Profilin (PFY1) in Candida albicans [Q5A786]

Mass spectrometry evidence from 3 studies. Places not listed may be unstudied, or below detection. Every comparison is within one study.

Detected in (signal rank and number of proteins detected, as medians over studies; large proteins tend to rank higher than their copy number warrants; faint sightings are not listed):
* cultured cells [#510 of 3600 (3 studies, 190 to 680)]

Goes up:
* YNB-NAG vs YNB minimal medium — Candida albicans SC5314 cells — 2.1× (n=4)
* 60 min copper stress vs before copper, wild type — Candida albicans cells — 1.6× (n=2)